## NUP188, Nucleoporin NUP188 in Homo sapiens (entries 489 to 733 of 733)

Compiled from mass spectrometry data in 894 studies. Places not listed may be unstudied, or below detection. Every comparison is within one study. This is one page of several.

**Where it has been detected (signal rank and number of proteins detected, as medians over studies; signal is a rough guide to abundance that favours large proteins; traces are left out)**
skin organoid epidermis; #3500 of 7100 (1 study)
A549-ACE2 cells (Homo sapiens with Severe acute respiratory syndrome-related coronavirus); #3200 of 5700 (1 study)
dermal lymphatic endothelial cells; #2900 of 4600 (1 study)
IMR-90 cells; #3600 of 7500 (1 study)
MUTZ-3 cells; #2700 of 4200 (1 study)
liver metastasis; #3600 of 7000 (1 study)
cultured adipocytes; #3300 of 6000 (1 study)
dentate gyrus; #3000 of 4900 (1 study)
LGG275 astrocytoma cells; #3100 of 5300 (1 study)
bone marrow mesenchymal stromal cells; #3300 of 5800 (1 study)
trophoblast stem cells; #3100 of 5200 (2 studies, 2800 to 3400)
double-positive cells; #3300 of 5800 (1 study)
ovarian carcinoma; #2900 of 4400 (1 study)
KM12C cells; #3500 of 6800 (1 study)
gingival fibroblasts (Homo sapiens with Human alphaherpesvirus 1); #3100 of 5200 (1 study)
neurons; #3300 of 5800 (1 study)
synovial fibroblasts; #3400 of 6000 (1 study)
lung tumor; #3400 of 5900 (2 studies, 2800 to 3900)
iPSC-derived midbrain progenitor cells; #3600 of 6700 (1 study)
stem cell-derived cardiomyocyte aggregates; #2800 of 4000 (1 study)
AGS cells; #3200 of 5300 (3 studies, 2500 to 3300)
aortic smooth muscle cells; #3200 of 5300 (1 study)
cardiac organoids; #3600 of 6600 (1 study)
bronchial epithelial cells (Homo sapiens with Severe acute respiratory syndrome-related coronavirus); #3300 of 5400 (1 study)
mammary epithelial and breast cancer cell lines; #2900 of 4300 (1 study)
transplanted colon organoids; #3700 of 6700 (1 study)
colon cancer cells; #3500 of 6100 (1 study)
SK-N-BE(2)-C cells; #3100 of 4700 (1 study)
bronchial epithelial cells; #3300 of 5500 (1 study)
HaCaT cells (Homo sapiens with Human alphaherpesvirus 1); #3500 of 5800 (1 study)
heart left ventricle; #3800 of 6800 (2 studies, 3300 to 4200)
monocyte-derived macrophages; #3500 of 5900 (3 studies, 3000 to 3600)
synovial membrane; #3800 of 7000 (1 study)
SK-MEL-239 cells; #3200 of 4700 (1 study)
bronchial epithelial cells (Homo sapiens with Severe acute respiratory syndrome coronavirus 2); #3400 of 5400 (1 study)
colon mucosa; #3300 of 4900 (1 study)
BT40 cells; #3200 of 4600 (1 study)
stem cell-derived islets; #3200 of 4700 (1 study)
exocrine pancreas parenchyma; #3700 of 5900 (1 study)
pancreas; #3500 of 5400 (2 studies, 3000 to 4100)
microglia; #4100 of 7200 (1 study)
prefrontal cortex; #4500 of 8500 (1 study)
pelvis; #3600 of 5400 (1 study)
breast; #4200 of 7300 (1 study)
choroid plexus organoids; #3900 of 6300 (1 study)
mammary xenograft tumor (Homo sapiens with Mus musculus); #4400 of 8100 (1 study)
pancreatic stroma; #3600 of 5300 (1 study)
skin fibroblasts; #3700 of 5700 (3 studies, 1800 to 6100)
iPSC-derived dopaminergic neurons; #4600 of 8800 (1 study)
kidney tubulointerstitium; #4200 of 6800 (1 study)
colorectal tumor; #4500 of 8000 (2 studies, 3800 to 5300)
exocrine pancreas; #4200 of 6700 (1 study)
white matter; #4200 of 6900 (1 study)
blastocyst; #4000 of 5800 (1 study)
metastatic pancreatic ductal adenocarcinoma tumor; #4400 of 7000 (1 study)
pancreatic neuroendocrine neoplasm; #4400 of 7000 (1 study)
pancreatic islets; #4400 of 6900 (1 study)
EBC-1 cells; #4500 of 7100 (1 study)
2-cell embryo; #4200 of 6100 (1 study)
thoracic aorta; #4600 of 6800 (1 study)
MD55A3 cells; #5300 of 7700 (1 study)

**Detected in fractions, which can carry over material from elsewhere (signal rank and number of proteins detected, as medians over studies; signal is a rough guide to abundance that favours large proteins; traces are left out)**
SHEP21N cells, membranes; #150 of 3200 (1 study)
RPE1 cells, chromatin; #240 of 4600 (1 study)
N/TERT keratinocytes, cell surface; #260 of 2800 (1 study)
HCT116 cells, nucleus; #330 of 2700 (3 studies, 160 to 660)
HEK293 cells, chromatin; #430 of 4500 (1 study)
Huh7 cells, nucleus; #500 of 4200 (1 study)
PC-3 cells, membranes; #540 of 4600 (1 study)
HEK293 cells, polysome fractions 9-10; #520 of 2900 (1 study)
AMO-1 cells, cell surface; #580 of 3400 (1 study)
SU-DHL-5 cells, chromatin; #590 of 3400 (1 study)
foreskin fibroblasts, nucleus; #720 of 4500 (1 study)
PNT2 cells, membranes; #590 of 3000 (1 study)
KBM-7 cells, chromatin; #640 of 3200 (1 study)
HEK293T cells, SEC61b-positive ER membrane vesicles; #470 of 1700 (1 study)
U2OS cells, microtubule-enriched residue; #610 of 2800 (1 study)
HEK293 cells, Sarkosyl-soluble fraction; #690 of 3300 (1 study)
fibroblasts, nucleus (Homo sapiens with Murine respirovirus); #980 of 6600 (1 study)
fibroblasts, nucleus; #980 of 6600 (1 study)
RS4;11 cells, cell surface; #650 of 2600 (1 study)
HEK293 cells, polysome fractions 11-20; #630 of 2300 (1 study)
ARH-77 cells, cell surface; #700 of 2500 (1 study)
Caco-2 cells, membranes; #760 of 2600 (1 study)
naive pluripotent stem cells, chromatin; #1100 of 5600 (1 study)
RPMI 8226 cells, cell surface; #940 of 3400 (1 study)
HEK293T cells, microsomes; #1400 of 6400 (1 study)
HEK293F cells, nucleus; #1400 of 5100 (1 study)
K562 cells, NP-40-soluble fraction; #1500 of 5400 (1 study)
glioblastoma cells, mitochondria-associated membranes; #1800 of 7500 (1 study)
iPSC-derived cardiac fibroblast matrix, decellularized extracellular matrix; #1600 of 5700 (1 study)

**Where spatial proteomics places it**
nucleus; U2OS cells, NCI-H727 cells, Flp-In 293 cells, liver, SGBS adipocytes, SGBS preadipocytes, CFBE41o- cells

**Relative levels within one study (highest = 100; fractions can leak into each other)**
liver sinusoidal endothelial cells 100, Kupffer cells 83, hepatic stellate cells 51, hepatocytes 20
RKO cells 100, induced pluripotent stem cells 50, HT-29 cells 43
RS4;11 cells cell surface 100, BEL-1 cells cell surface 61, EBV B lymphoblastoid cells cell surface 48, KOPN-8 cells cell surface 42, down to SUP-B15 cells cell surface 17
HL-60 cells 100, PLB-985 cells 64, ML-2 cells 62, KG-1 cells 61, down to PL-21 cells 38
PNT2 cells membranes 100, Caco-2 cells membranes 73, SK-BR-3 cells membranes 37
induced pluripotent stem cells 100, iPSC-derived endothelial cells 36, HUVEC 27
BLM cells 100, SK-MEL-147 cells 86, NCI-H1975 cells 85, NCI-H2030 cells 68, down to A431 cells 46
HLF cells 100, PH5CH-LTm cells 96, HuH-1 cells 92, HepG2 cells 87, down to SNU-387 cells 50
fractions of blood plasma: depleted of abundant proteins 100
fractions of HEK293T cells: SEC61b-positive ER membrane vesicles 100, whole 54, microsomes 46
fractions of MDA-MB-231 cells: blebbisomes 100, motile vesicles 72, small extracellular vesicles 52, large extracellular vesicles 40

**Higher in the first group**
colon tissue from colorectal cancer patients; colorectal cancer tumor vs adjacent normal tissue: 1.7× (n=45)
human HEK293T cells; MG132 vs DMSO in complete medium: 1.9× (n=4)
human HEK293T cells; MG132 vs DMSO in cysteine-free medium: 2.9× (n=4)
human HEK293T cells; MLN4924 vs DMSO in cysteine-free medium: 2× (n=4)
human HFF-1 foreskin fibroblasts; HCMV infection (72 h) vs mock, in wild-type cells: 1.5× (n=4)
human hiPSC-derived Ngn2-induced neurons vs human hiPSCs; Ngn2-induced neurons (18 days) vs hiPSCs: 1.5× (n=2)
human induced pluripotent stem cells 201B7 vs human dermal fibroblasts HDF1388 in culture; iPSC 201B7 vs parental dermal fibroblasts: 1.6× (n=3)
decellularized extracellular matrix deposited by iPSC-derived cardiac fibroblasts; pro-fibrotic conditions (no bFGF, higher seeding density) vs control (bFGF): 2.4× (n=3)
liver tissue from patients with hepatocellular carcinoma; hepatocellular carcinoma tumor vs adjacent non-tumor tissue: 2.4× (n=124)
single human PC3 prostate cancer cells; cisplatin-induced drug-resistant cells vs parental: 2.8× (n=72)

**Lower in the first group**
human 1BR3-hTERT immortalized fibroblasts; 6 Gy irradiation (48 h) vs untreated, in PBRM1 knockout cells: 1.4× (n=2)
human A549 cells; PR8 wild-type influenza A virus infection vs mock: 1.7× (n=6)
human A549 cells; PR8 virus with NS1 F103/M106 infection vs mock: 1.7× (n=6)
chromatin fraction of human BLaER1 cells; 24 h after induction vs uninduced, both DMSO vehicle: 3.1× (n=3)
human BxPC-3 pancreatic ductal adenocarcinoma cells; RS-35d (20 µM, 24 h) vs DMSO vehicle: 2.7× (n=3)
human cerebral organoids derived from stem cells; day 43 vs day 0 of differentiation: 1.4× (n=4)
human cerebral organoids derived from stem cells; day 70 vs day 0 of differentiation: 1.5× (n=4)
human cerebral organoids derived from stem cells; day 120 vs day 0 of differentiation: 1.5× (n=4)
10-week cortical organoids differentiated from human induced pluripotent stem cells vs human induced pluripotent stem cells (UCLiOO017-A-1 line); cortical organoids (BrainPhys medium) vs undifferentiated iPSCs: 1.6× (n=3)
human HEK293 Flp-In T-REx cells; ATP5MG-tFT vs ILE-Deg-tFT expression: 1.7× (n=4)
human HEK-293 cells with a doxycycline-inducible GFP-TDP-43 wild type transgene; doxycycline induction of GFP-TDP-43 wild type vs uninduced: 1.7× (n=4)
human HEK293 cells; BI03058451 (1 µM, 24 h) vs DMSO: 1.3× (n=3)
human HEK293 cells; CC-885 (1 µM, 24 h) vs DMSO: 1.3× (n=3)
immature hepatocytes (day 16 of differentiation) derived from human embryonic stem cells; HNF4A DNA-binding domain deletion vs wild type, at day 16: 1.9× (n=4)
human HepG2 cells; simvastatin (25 µM, 48 h) vs vehicle control: quantified only in control (n=3, technical repeats)
human HFFF-TERT telomerase-immortalised foreskin fibroblasts; MVA infection (8 h) vs mock-infected: 1.4× (n=2)
human HFFF-TERT telomerase-immortalised foreskin fibroblasts; MVA infection (12 h) vs mock-infected: 1.5× (n=2)
human HT-1080 cells; PSTK knockout vs wild type, both treated with BSO: 1.6× (n=5)
human hTERT RPE-1 retinal pigment epithelial cells; ionizing radiation-induced senescence vs proliferating cells: 2.3× (n=4)
human imBMEP-A immortalized bone marrow erythroid progenitor cells; day 7 vs day 0 of differentiation: 2× (n=8)
proliferative early-passage human IMR90 lung fibroblasts; DMAG-17 (3 days) vs untreated: 1.7× (n=3)
induced hepatocytes differentiated from human iPSCs in culture vs human induced pluripotent stem cells; induced hepatocytes vs iPSCs, both control: 1.9× (n=5)
H9 human embryonic stem cells differentiating into induced neurons by NGN2 induction; day 1 vs day 0 of neuronal differentiation: 1.5× (n=2)
H9 human embryonic stem cells differentiating into induced neurons by NGN2 induction; day 2 vs day 0 of neuronal differentiation: 1.6× (n=2)
H9 human embryonic stem cells differentiating into induced neurons by NGN2 induction; day 4 vs day 0 of neuronal differentiation: 2.3× (n=2)
H9 human embryonic stem cells differentiating into induced neurons by NGN2 induction; day 6 vs day 0 of neuronal differentiation: 2.1× (n=2); this study has 3 more such comparisons
human iPSC-derived NGN2-induced glial-free excitatory neurons (igNeurons) differentiated from iPSCs; 9 days of differentiation vs undifferentiated iPSCs: 2.7× (n=3)
human iPSC-derived NGN2-induced glial-free excitatory neurons (igNeurons) differentiated from iPSCs; day 40 neurons vs undifferentiated iPSCs: 5.9× (n=3)
human iPSC-derived endothelial cells vs human induced pluripotent stem cells; iPSC-derived endothelial cells (day 21) vs undifferentiated iPSCs: 2.5× (n=3)
human KOLF2.1J iPSCs differentiated into neurons in culture; day 10 of neuronal differentiation vs undifferentiated iPSCs: 1.6× (n=5)
human KOLF2.1J iPSCs differentiated into neurons in culture; day 14 of neuronal differentiation vs undifferentiated iPSCs: 2.1× (n=5)
human KOLF2.1J iPSCs differentiated into neurons in culture; day 21 of neuronal differentiation vs undifferentiated iPSCs: 1.8× (n=5)
human KOLF2.1J iPSCs differentiated into neurons in culture; day 28 of neuronal differentiation vs undifferentiated iPSCs: 2.3× (n=5)
human Ff-I01 iPSCs differentiated into hepatocyte-like cells in 2D culture; day 13 of differentiation vs day 0 iPSCs: 1.4× (n=3)
human Ff-I01 iPSCs differentiated into hepatocyte-like cells in 2D culture; day 21 of differentiation vs day 0 iPSCs: 2× (n=3)
lysosomes isolated by Lyso-IP from human K562 CRISPRi cells (total lysosomal extract); MYLIP knockdown vs non-targeting control: 1.5× (n=3)
human LUHMES cells differentiated towards neurons in culture; day 15 of differentiation vs day 0, wild type: 1.9× (n=3)
human MDA-MB-231 breast cancer cells; palbociclib (7 days) vs DMSO, in serum-containing medium: 1.6× (n=2)
human MDA-MB-231 breast cancer cells; palbociclib (7 days) vs DMSO, serum-free medium for the last 24 h: 1.4× (n=3)
human OV231 ovarian cancer cells; wheldone (1 µM, 24 h) vs DMSO: 1.6× (n=3)
human PANC-1 pancreatic cancer cells; PRLX-93936 (500 nM, 10 h) vs DMSO: 1.5× (n=3)
human RD-ES Ewing sarcoma cells with doxycycline-inducible EWSR1-FLI1 shRNA; doxycycline-induced EWSR1-FLI1 knockdown vs untreated: 1.6× (n=3)
human ReNcell neural stem cells differentiated into neurons; day 3 vs day 0 of neuronal induction, 2D culture: 1.4× (n=2)
human ReNcell neural stem cells differentiated into neurons; day 8 vs day 0 of neuronal induction, 2D culture: 1.6× (n=2)
human ReNcell neural stem cells differentiated into neurons; day 18 vs day 0 of neuronal induction, 2D culture: 1.6× (n=2)
human WI-38 fibroblast cells; aging vs control: 1.5×

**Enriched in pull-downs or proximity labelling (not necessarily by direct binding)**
anti-FLAG pull-downs from human 293FT cells; FLAG-SPSB1 pull-down vs empty vector pull-down: quantified only in SPSB1 bait (n=4)
anti-FLAG pull-downs from human 293GP cells; FLAG-RSK3 pull-down vs empty FLAG vector pull-down: quantified only in FLAG-RSK3 (n=3)
RIME pull-downs from human 42D enzalutamide-resistant prostate cancer cells; ARNTL pull-down vs IgG, enzalutamide-resistant 42D cells: 10× (n=4)
anti-FLAG pull-downs from human BT-12 atypical teratoid rhabdoid tumor cells; 3xFLAG-AMBRA1 pull-down vs 3xFLAG alone: 3.1× (n=5)
anti-FLAG pull-downs from human BT-12 atypical teratoid rhabdoid tumor cells; 3xFLAG-AMBRA1 pull-down vs 3xFLAG alone, both with pevonedistat: 2× (n=5)
anti-FLAG pull-downs from human BT-16 atypical teratoid rhabdoid tumor cells; 3xFLAG-AMBRA1 pull-down vs 3xFLAG alone: quantified only in BT16 AMBRA1 (n=5)
anti-FLAG pull-downs from human BT-16 atypical teratoid rhabdoid tumor cells; 3xFLAG-AMBRA1 pull-down vs 3xFLAG alone, both with pevonedistat: 2.4× (n=5)
anti-FLAG pull-downs from human CHLA-266 atypical teratoid rhabdoid tumor cells; 3xFLAG-AMBRA1 pull-down vs 3xFLAG alone, both with pevonedistat: 2.4× (n=5)
streptavidin pull-downs of BioID-labelled proteins from human Flp-In T-REx 293 cells; RPAP3 BioID vs EGFP BioID, with FBS: 2.3× (n=3)
BioID proximity-labeling pull-downs from human Flp-In T-REx 293 cells; BirA-ADAR1 p110 vs BirA-GFP, both poly(I:C) treated: quantified only in p110 poly(I:C) (n=3)
anti-FLAG pull-downs from human Flp-In T-REx HEK293 cells inducibly expressing V5-FLAG-tagged GCase or empty vector; wild-type GCase pull-down vs empty vector control: 10× (n=2)
anti-FLAG pull-downs from human Flp-In T-REx HEK293 cells inducibly expressing V5-FLAG-tagged GCase or empty vector; E326K GCase pull-down vs empty vector control: 8.9× (n=2)
anti-FLAG pull-downs from human Flp-In T-REx HEK293 cells inducibly expressing V5-FLAG-tagged GCase or empty vector; L444P GCase pull-down vs empty vector control: 8.3× (n=2)
anti-HA pull-downs from human HEK293 cells; CPOX-HA pull-down vs mock: quantified only in CPOX-HA (n=4)
Halo-tag affinity purifications from transiently transfected human 293T cells; Halo-SAP25 del110-119 pull-down vs Halo alone: 14× (n=3)
Strep affinity pull-downs from human HEK293T cells; TwinStrep-AMPK alpha1 pull-down vs vector control pull-down: 8.7× (n=3)
streptavidin pull-downs from human HEK293T cells transiently expressing BirA* fusion proteins; BirA*-LSD1 pull-down vs BirA*-NLS: 2.5× (n=3)
streptavidin pull-downs from human HEK293T cells transiently expressing BirA* fusion proteins; BirA*-PHF21A pull-down vs BirA*-NLS: 3.6× (n=3)
anti-FLAG pull-downs from human HEK293T cells; FLAG-Nup50 (aa 1-120) pull-down vs empty vector: quantified only in FLAG-Nup50 1-120 (n=3)
anti-GFP pull-downs from human HEK293T cells transiently expressing split-Venus fragments; FAM134C homodimer pull-down vs Venus fragments alone: quantified only in FAM134C homodimer (n=3)
anti-GFP BiCAP pull-downs from human HEK293T cells co-expressing V1 and V2 constructs; FAM134B BiCAP pull-down vs control vector pull-down: 2.1× (n=3)
anti-FLAG/STREP affinity purifications from human HEK293T cells; FLAG-STREP-Elongin-C/MYC-Elongin-B pull-down vs FLAG-STREP empty vector pull-down: quantified only in Elongin-C bait (n=3)
anti-FLAG pull-downs from mitochondria of human HEK293T cells; TOMM22-FLAG pull-down vs empty vector pull-down: 5.4× (n=4)
GFP-Trap pull-downs from lentivirally transduced human HUVECs; mEGFP-SEC22B pull-down vs mEGFP alone pull-down: quantified only in SEC22B-GFP (n=3)
RIME pull-downs from human LNCaP prostate cancer cells; ARNTL pull-down vs IgG, cells in FBS: 10× (n=4)
RIME pull-downs from human LNCaP prostate cancer cells; ARNTL pull-down vs IgG, cells treated with enzalutamide for 48 h: 10× (n=4)
anti-FLAG pull-downs from human MDA-MB-231 cells; Flag-UBL3 pull-down vs Flag empty vector: 13× (n=3)
anti-FLAG pull-downs from human MDA-MB-231 cells; Flag-UBL3 pull-down vs Flag-UBL3 C113/114A mutant pull-down: 17× (n=3)
anti-GFP pull-downs from human MDA-MB-231 breast cancer cells stably expressing GFP or GFP-PRICKLE1; GFP-PRICKLE1 pull-down vs GFP alone: quantified only in GFP-PRICKLE1 (n=2)
streptavidin pull-downs from patient-derived glioblastoma culture U3047MG; endocytosed biotinylated capture vs control capture, hypoxia: 3.5× (n=3)
streptavidin pull-downs from patient-derived glioblastoma culture U3017MG; surface-biotinylated capture vs control capture, hypoxia: quantified only in Surface hypoxia (n=3)
anti-HA pull-downs from human SH-SY5Y cells stably expressing HA-FLAG-tagged proteins; HA-FLAG-CCNF pull-down vs HA-FLAG-TBC1D7 pull-down: quantified only in CCNF bait (n=3)
StcE E447D mucin pull-downs from human SK-BR-3 breast cancer cell lysate vs human SK-BR-3 breast cancer cell lysate; StcE E447D pull-down vs unenriched lysate: 21× (n=3)
anti-FLAG pull-downs from human SW620 colon cancer cells; Flag-Tet2CD pull-down vs empty vector pull-down: quantified only in SW620 Tet2CD (n=3, technical repeats)
anti-GFP nanobody pull-downs from nuclear extracts of human U2OS cells; YFP-PML pull-down vs wild-type control pull-down, both treated with 1 uM arsenic for 2 h: 2.8× (n=4)
streptavidin pull-downs from human U87MG glioma cells; surface-biotinylated capture vs control capture, hypoxia: quantified only in Surface hypoxia (n=3)

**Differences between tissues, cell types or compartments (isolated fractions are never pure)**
Homo sapiens CD4+ T cells; nucleus vs cytosol, resting cells: 4.7× higher (n=3)
cortical brain tissue of healthy adult humans; isolated cerebral vessels vs bulk cortical tissue: 5.3× higher (n=4)
Homo sapiens cultured cells; nucleus vs cytoplasm in mock-infected cells: 17× higher (n=4)
conditioned medium of human DiFi colorectal cancer cells; supermeres vs extracellular vesicle pellet, 2D culture: quantified only in EV pellet 2D (n=3)
Homo sapiens; embryonic stem cells vs foreskin fibroblasts: 2.4× higher (n=3)
Homo sapiens foreskin fibroblasts; nuclear vs cytoplasmic fraction, mock-infected: 11× higher (n=3)
Homo sapiens HEK293F cells; nuclear fraction vs cytoplasmic fraction: 5.8× higher (n=4)
Homo sapiens; HUVECs vs iPSCs: 3× lower (n=3)
extracellular vesicles from conditioned medium of human Jurkat cells; 100,000 g pellet vs 10,000 g pellet: 3× lower (n=3)
Homo sapiens; liver sinusoidal endothelial cells vs hepatocytes: 4.7× higher (n=3)
Homo sapiens; RKO cells vs iPSCs: 2× higher (n=3)

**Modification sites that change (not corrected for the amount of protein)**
K566 ubiquitination (GlyGly-Lys) (Q5SRE5): human A549-ACE2 cells; SARS-CoV-2 infection (24 h) vs mock: 4.1× lower (n=4)
K720 acetylation (Q5SRE5): human HAP1 cells; MS-275 (3 µM, 24 h) vs untreated: 1.4× higher (n=3)
S1523 phosphorylation (Q5SRE5): human MIA PaCa-2 pancreatic cancer cells; MRTX1257 (24 h) vs DMSO: 2.3× higher (n=4)
S1523 phosphorylation (Q5SRE5): human retinal pigment epithelial cells; USP7 inhibitor (2 h) vs untreated: 1.3× higher (n=3)
S1523 phosphorylation (Q5SRE5): human retinal pigment epithelial cells; USP7 inhibitor (4 h) vs untreated: 1.6× higher (n=2)
S1708 phosphorylation (Q5SRE5): human BL-2 Burkitt lymphoma cells; 30 min anti-IgM stimulation vs unstimulated, both with DMSO solvent: 1.8× higher (n=2)
S1709 phosphorylation (Q5SRE5): human A549-ACE2 cells; SARS-CoV-2 infection (24 h) vs mock: 4.2× higher (n=3)
S1709 phosphorylation (Q5SRE5): human BL-2 Burkitt lymphoma cells; 30 min anti-IgM stimulation vs unstimulated, both with DMSO solvent: 1.4× higher (n=2)
S1709 phosphorylation (Q5SRE5): human NCI-H358 lung cancer cells; MRTX1257 (24 h) vs DMSO: 1.5× lower (n=4)
S1709 phosphorylation (Q5SRE5): human foreskin fibroblast HFF-1 cells; monkeypox virus infection (12 h) vs mock: 3.7× higher (n=5)
S1709 phosphorylation (Q5SRE5): human foreskin fibroblast HFF-1 cells; monkeypox virus infection (24 h) vs mock: 9.7× higher (n=5)
S1709 phosphorylation (Q5SRE5): human MDA-MB-231 breast cancer cells; 500 nM HSND80 (24 h) vs DMSO: 2.1× lower (n=4)
S1709 phosphorylation (Q5SRE5): human PANC-1 pancreatic carcinoma cells; vvDD-IL2 vaccinia virus infection vs mock: 1.3× higher (n=4)
S1709 phosphorylation (Q5SRE5): human retinal pigment epithelial cells; USP7 inhibitor (4 h) vs untreated: 1.3× higher (n=2)
S1709 phosphorylation (Q5SRE5): human RPE1 epithelial cells; DYRK1B-SFB overexpression (doxycycline, 36 h) vs DYRK1B control line: 1.7× lower (n=2)
S1709 phosphorylation (Q5SRE5): human skin-derived mast cells cultured from skin; SCF (8 min) vs untreated: 2.4× higher (n=3)
S1709 phosphorylation (Q5SRE5): human skin-derived mast cells cultured from skin; SCF (30 min) vs untreated: 3.3× higher (n=3)
S1709 phosphorylation (Q5SRE5): human skin-derived mast cells cultured from foreskin tissue; SCF (8 min) vs untreated: 2.4× higher (n=3)
S1709 phosphorylation (Q5SRE5): human skin-derived mast cells cultured from foreskin tissue; SCF (30 min) vs untreated: 3.3× higher (n=3)
S1709 phosphorylation (Q5SRE5): human U251 glioblastoma cells; 10 µM L41 (72 h) vs untreated: 2.3× lower (n=4)
S1717 phosphorylation (Q5SRE5): human A549-ACE2 cells; SARS-CoV-2 infection (24 h) vs mock: 4.6× higher (n=3)
S1717 phosphorylation (Q5SRE5): human BL-2 Burkitt lymphoma cells; 30 min anti-IgM stimulation vs unstimulated, both with DMSO solvent: 1.5× higher (n=2)
S1717 phosphorylation (Q5SRE5): human DLD-1 cells; 10% serum (10 min) vs untreated: 1.8× higher (n=4)
S1717 phosphorylation (Q5SRE5): human HCT116 cells; Salmonella infection (30 min) vs uninfected: 1.6× lower (n=3)
S1717 phosphorylation (Q5SRE5): human foreskin fibroblast HFF-1 cells; monkeypox virus infection (12 h) vs mock: 3.9× higher (n=5)
S1717 phosphorylation (Q5SRE5): human foreskin fibroblast HFF-1 cells; monkeypox virus infection (24 h) vs mock: 8× higher (n=5)
S1717 phosphorylation (Q5SRE5): human Jurkat T cells; activation for 15 min vs unstimulated: 3.9× higher (n=3)
S1717 phosphorylation (Q5SRE5): human Jurkat T cells; activation for 6 h vs unstimulated: 6.1× higher (n=3)
S1717 phosphorylation (Q5SRE5): human Jurkat T cells; activation for 18 h vs unstimulated: 2.6× higher (n=3)
S1717 phosphorylation (Q5SRE5): human OVCAR5 ovarian cancer cells; cisplatin for 24 h vs untreated, V5-CT45 cells: 2× higher (n=4)
S1717 phosphorylation (Q5SRE5): human PANC-1 pancreatic carcinoma cells; vvDD-IL2 vaccinia virus infection vs mock: 1.4× higher (n=4)
S1717 phosphorylation (Q5SRE5): human retinal pigment epithelial cells; USP7 inhibitor (2 h) vs untreated: 1.6× higher (n=3)
S1717 phosphorylation (Q5SRE5): human retinal pigment epithelial cells; USP7 inhibitor (4 h) vs untreated: 1.7× higher (n=2)
S1717 phosphorylation (Q5SRE5): human retinal pigment epithelial cells; okadaic acid vs untreated: 1.5× higher (n=3)
S1717 phosphorylation (Q5SRE5): human RPE1 epithelial cells; DYRK1B-SFB overexpression (doxycycline, 36 h) vs DYRK1B control line: 1.6× higher (n=2)
S1717 phosphorylation (Q5SRE5): human skin-derived mast cells cultured from skin; SCF (8 min) vs untreated: 5.1× higher (n=3)
S1717 phosphorylation (Q5SRE5): human skin-derived mast cells cultured from skin; SCF (30 min) vs untreated: 7.2× higher (n=3)
S1717 phosphorylation (Q5SRE5): human skin-derived mast cells cultured from foreskin tissue; SCF (8 min) vs untreated: 5.1× higher (n=3)
S1717 phosphorylation (Q5SRE5): human skin-derived mast cells cultured from foreskin tissue; SCF (30 min) vs untreated: 7.2× higher (n=3)
T1712 phosphorylation (Q5SRE5): human ML-1 cells; 10% serum (10 min) vs untreated: 230× lower (n=4)